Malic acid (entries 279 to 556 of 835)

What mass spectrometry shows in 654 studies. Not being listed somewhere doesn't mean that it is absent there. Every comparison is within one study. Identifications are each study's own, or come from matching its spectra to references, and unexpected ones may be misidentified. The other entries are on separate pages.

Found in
metastatic tumor (Homo sapiens)  1 study
glioblastoma cells (Homo sapiens)  1 study
JHOC-5 cells (Homo sapiens)  1 study
skin-derived cells (Homo sapiens)  1 study
BT-474 cells (Homo sapiens)  1 study
CAL-120 cells (Homo sapiens)  1 study
HCC1806 cells (Homo sapiens)  1 study
Hs 578T cells (Homo sapiens)  1 study
SUM159PT cells (Homo sapiens)  1 study
pulmonary artery smooth muscle cells (Homo sapiens)  1 study
MDA-MB-453 cells (Homo sapiens)  1 study
lymphoblastoid cells (Homo sapiens)  1 study
iPSC-derived cardiomyocytes (Homo sapiens)  1 study
articular chondrocytes (Homo sapiens)  1 study
lung tumor (Homo sapiens)  1 study
MIA PaCa-2 cells (Homo sapiens)  1 study
vitreous humor (Homo sapiens)  1 study
CAL-51 cells (Homo sapiens)  1 study
A375-VR cells (Homo sapiens)  1 study
red blood cells (Homo sapiens with Babesia divergens)  1 study
MCF10A cells (Homo sapiens)  1 study
natural killer cells (Homo sapiens)  1 study
IMR-90 cells (Homo sapiens)  1 study
A-498 cells (Homo sapiens)  1 study
UMRC-2 cells (Homo sapiens)  1 study
UMRC-6 cells (Homo sapiens)  1 study
clear cell renal cell carcinoma (Homo sapiens)  1 study
kidney (Homo sapiens)  1 study
right atrium (Homo sapiens)  1 study
right ventricle (Homo sapiens)  1 study
cerebral cortex (Homo sapiens)  1 study
lymphoblastoid cell lines (Homo sapiens)  1 study
neural progenitor cells (Homo sapiens)  1 study
iPSC-derived forebrain neurons (Homo sapiens)  1 study
iPSC-derived forebrain excitatory neurons (Homo sapiens)  1 study
143B cells (Homo sapiens)  1 study
143B cells (Homo sapiens with Saccharomyces cerevisiae)  1 study
NALM-6 cells (Homo sapiens)  1 study
MDS-L cells (Homo sapiens)  1 study
SEM cells from CNS (Homo sapiens)  1 study
glioma stem cells (Homo sapiens)  1 study
shoot (Hordeum vulgare)  1 study
plant tissue (Hypericum longistylum)  1 study
cultured cells (Lacticaseibacillus casei)  1 study
edible part (Lactuca sativa)  1 study
seed (Lens culinaris)  1 study
liver (Macaca fascicularis)  1 study
blood serum (Macaca fascicularis)  1 study
hepatic portal vein serum (Macaca fascicularis)  1 study
edible part (Malus domestica)  1 study
fruit (Malus domestica)  1 study
plant tissue (Manihot esculenta)  1 study
pupa (Megachile rotundata)  1 study
several tissues (Melia azedarach)  1 study
brain (Mesocricetus auratus)  1 study
cecal contents (Mesocricetus auratus)  1 study
juvenile (Metacarcinus magister)  1 study
blood plasma (Mirounga angustirostris)  1 study
cultured cells (Mortierella alpina)  1 study
colonized wood (Mucidula mucida with Fagus sylvatica)  1 study
gut (Mus musculus)  1 study
eye organoids (Mus musculus)  1 study
ileal contents (Mus musculus)  1 study
brown adipocytes (Mus musculus)  1 study
T cells (Mus musculus)  1 study
natural killer cells (Mus musculus)  1 study
epididymal white adipose tissue (Mus musculus)  1 study
bone marrow (Mus musculus)  1 study
fibroblasts (Mus musculus)  1 study
hindbrain (Mus musculus)  1 study
induced pluripotent stem cells (Mus musculus)  1 study
embryonic stem cells (Mus musculus)  1 study
feces (Mus musculus with Bacteroides acidifaciens)  1 study
feces (Mus musculus with Clostridia)  1 study
feces (Mus musculus with Escherichia coli)  1 study
glioblastoma neurospheres (Mus musculus)  1 study
spinal cord (Mus musculus)  1 study
RAW264.7 cells (Mus musculus with murine norovirus 1)  1 study
heart left ventricle (Mus musculus)  1 study
cecal contents (Mus musculus with Clostridioides difficile)  1 study
cortical astrocytes (Mus musculus)  1 study
blood serum (Mus musculus with Pseudomonas aeruginosa)  1 study
tumor interstitial fluid (Mus musculus)  1 study
C2C12 myoblasts (Mus musculus)  1 study
kidney cortex (Mus musculus)  1 study
soft tissue sarcoma (Mus musculus)  1 study
intestinal organoids (Mus musculus)  1 study
cecal contents (Mus musculus with Bacteroides thetaiotaomicron with Clostridium sporogenes with Escherichia coli)  1 study
cecal contents (Mus musculus with Bacteroides thetaiotaomicron with Clostridium sporogenes with Escherichia coli with Clostridioides difficile)  1 study
cecal contents (Mus musculus with Bacteroides thetaiotaomicron with Collinsella aerofaciens with Eubacterium rectale with Parabacteroides distasonis with Edwardsiella tarda with Clostridium sporogenes)  1 study
cecal contents (Mus musculus with Bacteroides thetaiotaomicron)  1 study
cecal contents (Mus musculus with Anaerostipes sp.)  1 study
cecal contents (Mus musculus with Citrobacter portucalensis)  1 study
feces (Mus musculus with Bacteroides thetaiotaomicron with Collinsella aerofaciens with Eubacterium rectale with Parabacteroides distasonis with Edwardsiella tarda with Clostridium sporogenes)  1 study
feces (Mus musculus with Bacteroides thetaiotaomicron)  1 study
feces (Mus musculus with Anaerostipes sp.)  1 study
feces (Mus musculus with Citrobacter portucalensis)  1 study
blood serum (Mus musculus with Bacteroides thetaiotaomicron)  1 study
blood serum (Mus musculus with Clostridium sporogenes)  1 study
blood serum (Mus musculus with Citrobacter portucalensis)  1 study
urine (Mus musculus with Bacteroides thetaiotaomicron with Collinsella aerofaciens with Eubacterium rectale with Parabacteroides distasonis with Edwardsiella tarda)  1 study
urine (Mus musculus with Bacteroides thetaiotaomicron)  1 study
urine (Mus musculus with Anaerostipes sp.)  1 study
urine (Mus musculus with Citrobacter portucalensis)  1 study
blood plasma (Mus musculus with Plasmodium chabaudi)  1 study
podocytes (Mus musculus)  1 study
macrophages (Mus musculus with Homo sapiens)  1 study
peritoneal macrophages (Mus musculus with Homo sapiens)  1 study
stress erythroid progenitors (Mus musculus)  1 study
red blood cells (Mus musculus)  1 study
duodenum (Mus musculus)  1 study
skeletal muscle (tibialis anterior) (Mus musculus)  1 study
skeletal muscle (upper arm) (Mus musculus)  1 study
4T1 cells (Mus musculus)  1 study
cecum (Mus musculus with Escherichia coli)  1 study
hematopoietic stem and progenitor cells (Mus musculus)  1 study
activated B cells (Mus musculus)  1 study
tumor-infiltrating neutrophils (Mus musculus)  1 study
cecum (Mus musculus with microbial community)  1 study
intestinal epithelial cells (Mus musculus)  1 study
Fh1fl/fl cells (Mus musculus)  1 study
Fh1-/- cells (Mus musculus)  1 study
kidney epithelial cells (Mus musculus)  1 study
subcutaneous adipose tissue (Mus musculus)  1 study
mesenchymal stem cells (Mus musculus)  1 study
alveolar macrophages (Mus musculus)  1 study
hypothalamus neurons (Mus musculus)  1 study
tumor-associated myeloid cells (Mus musculus)  1 study
blood CD8+ T cells (Mus musculus)  1 study
spleen and lymph node CD8+ T cells (Mus musculus)  1 study
cecal contents (Mus musculus with Eggerthella lenta)  1 study
large intestine contents (Mus musculus with Eggerthella lenta)  1 study
small intestine contents (Mus musculus with Eggerthella lenta)  1 study
dorsal vagal complex (Mus musculus)  1 study
choroid plexus (Mus musculus)  1 study
peripheral blood mononuclear cells (Mus musculus)  1 study
spleen macrophages (Mus musculus)  1 study
liver macrophages (Mus musculus)  1 study
dorsal root ganglion (Mus musculus)  1 study
cultured kidney cells (Mus musculus)  1 study
fetal brain (Mus musculus)  1 study
fetal heart (Mus musculus)  1 study
fetal liver (Mus musculus)  1 study
HY19636 cells (Mus musculus)  1 study
MEL cells (Mus musculus)  1 study
erythroid progenitor cells (Mus musculus)  1 study
brainstem (Mus musculus)  1 study
small intestine (Mus musculus)  1 study
embryonic liver (Mus musculus)  1 study
embryonic cerebrospinal fluid (Mus musculus)  1 study
colon mucosa (Mus musculus)  1 study
extraocular muscle (Mus musculus)  1 study
CAR-T cells (Mus musculus)  1 study
CD8 CAR-T cells (Mus musculus)  1 study
bladder (Mus musculus)  1 study
pancreas (Mus musculus)  1 study
thymus (Mus musculus)  1 study
tongue (Mus musculus)  1 study
stomach contents (Mus musculus)  1 study
proximal small intestine contents (Mus musculus)  1 study
mid small intestine contents (Mus musculus)  1 study
distal small intestine contents (Mus musculus)  1 study
peritoneal macrophages (Mus musculus with Salmonella enterica)  1 study
white adipose tissue (Mus musculus)  1 study
amygdala (Mus musculus)  1 study
feces (Mus musculus with Limosilactobacillus reuteri)  1 study
bronchoalveolar lavage fluid (Mus musculus)  1 study
bone marrow-derived macrophages (Mus musculus with Escherichia coli)  1 study
Pfa1 cells (Mus musculus)  1 study
extensor digitorum longus muscle (Mus musculus)  1 study
lung tumor-derived cell lines (Mus musculus)  1 study
MPNST cell lines (Mus musculus)  1 study
astrocytes (Mus musculus)  1 study
bone marrow-derived macrophages (Mus musculus with Mycobacterium tuberculosis)  1 study
small cell lung cancer cells (Mus musculus)  1 study
edible part (Musa acuminata)  1 study
cultured cells (Mycobacterium tuberculosis)  1 study
leaf (Nicotiana tabacum)  1 study
leaf (Nicotiana tabacum with Cucumber mosaic virus)  1 study
edible part (Ocimum basilicum)  1 study
leaf (Ocimum basilicum)  1 study
skeletal muscle (Oryctolagus cuniculus)  1 study
caryopsis (Oryza sativa)  1 study
grain (Oryza sativa)  1 study
mixed tissues (Oryza sativa)  1 study
whole plant (Oryza sativa)  1 study
several tissues (Osmanthus fragrans)  1 study
endothelial cells (Ovis aries)  1 study
rumen fluid (Ovis aries)  1 study
leaf (Panicum maximum)  1 study
edible part (Phaseolus vulgaris)  1 study
fruit (Phoenix dactylifera)  1 study
plant tissue (Pithecellobium dulce)  1 study
cultured cells (Plasmodium falciparum)  1 study
infected red blood cells (Plasmodium falciparum)  1 study
leaf (Populus tremula x Populus tremuloides)  1 study
cultured cells (Porphyromonas gingivalis)  1 study
plant tissue (Prunus persica)  1 study
edible part (Prunus persica)  1 study
edible part (Pyrus communis)  1 study
plant tissue (Quercus aliena)  1 study
acorn (Quercus ilex)  1 study
leaf (Quercus ilex)  1 study
hypothalamus (Rattus norvegicus)  1 study
duodenum (Rattus norvegicus)  1 study
ileum (Rattus norvegicus)  1 study
placenta (Rattus norvegicus)  1 study
amniotic fluid (Rattus norvegicus)  1 study
retina (Rattus norvegicus)  1 study
blood serum (Rattus norvegicus)  1 study
H9c2 cells (Rattus norvegicus)  1 study
esophageal epithelium (Rattus norvegicus)  1 study
gastrocnemius muscle (Rattus norvegicus)  1 study
kidney (Rattus norvegicus)  1 study
lung (Rattus norvegicus)  1 study
brown adipose tissue (Rattus norvegicus)  1 study
white adipose tissue (Rattus norvegicus)  1 study
cerebrospinal fluid (Rattus norvegicus)  1 study
cerebral cortex (Rattus norvegicus)  1 study
right atrium (Rattus norvegicus)  1 study
bone mesenchymal stem cells (Rattus norvegicus)  1 study
INS-1 832/13 cells (Rattus norvegicus)  1 study
plant tissue (Robinia pseudoacacia)  1 study
plant tissue (Salix chienii)  1 study
cultured cells (Salmonella enterica subsp. enterica serovar Typhimurium)  1 study
adult female worms (Schistosoma mansoni)  1 study
plant tissue (Sedum alfredii)  1 study
plant tissue (Selaginella moellendorffii)  1 study
ovary (Solanum lycopersicum)  1 study
seed (Solanum lycopersicum with Solanum pimpinellifolium)  1 study
edible part (Solanum lycopersicum)  1 study
fruit (Solanum lycopersicum)  1 study
plant tissue (Solanum nigrum)  1 study
edible part (Solanum tuberosum)  1 study
edible part (Spinacia oleracea)  1 study
plant tissue (Stachyurus yunnanensis)  1 study
plant tissue (Stemona japonica)  1 study
cultured cells (Streptococcus oralis)  1 study
feces (Sus scrofa)  1 study
feces (Sus scrofa with Escherichia coli)  1 study
liver (Sus scrofa)  1 study
blood plasma (Sus scrofa)  1 study
cultured cells (Symbiodinium microadriaticum)  1 study
cultured cells (Synechococcus elongatus)  1 study
cultured cells (Synechococcus sp. PCC 7002)  1 study
plant tissue (Tamarindus indica)  1 study
blood plasma (Tamiasciurus hudsonicus)  1 study
mixed tissues (Taxus wallichiana)  1 study
root (Thesium chinense)  1 study
haustorium (Thesium chinense)  1 study
several tissues (Triticum aestivum)  1 study
flag leaf (Triticum aestivum)  1 study
cultured cells (Trypanosoma brucei brucei)  1 study
cultured cells (Vibrio cholerae)  1 study
seed (Vigna unguiculata)  1 study
wine (Vitis vinifera)  1 study
endosperm (Zea mays)  1 study
leaf (Zea mays with Cochliobolus heterostrophus)  1 study
shoot (Zea mays)  1 study
edible part (Zea mays)  1 study
gut (microbial community with Mus musculus)  1 study
small intestine contents (microbial community with Mus musculus)  1 study
cecal contents (microbial community with Mus musculus)  1 study
stromatolite mat (microbial community)  1 study
dental plaque (microbial community with Homo sapiens)  1 study
feces (microbial community with Canis lupus familiaris)  1 study
open ocean seawater (microbial community)  1 study
cultured cells (microbial community)  1 study
surface seawater (microbial community)  1 study
deep chlorophyll maximum (microbial community)  1 study
oceanic water column (microbial community)  1 study

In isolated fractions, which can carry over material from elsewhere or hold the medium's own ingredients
culture medium (Homo sapiens)  3 studies
skeletal muscle, mitochondrial matrix (Mus musculus)  2 studies
skeletal muscle, extramitochondrial buffer (Mus musculus)  2 studies
HL-1 cells, culture medium (Mus musculus)  2 studies
culture medium (Mus musculus)  2 studies
cultured cells, culture medium (Acinetobacter johnsonii)  1 study
cultured cells, culture medium (Acinetobacter radioresistens)  1 study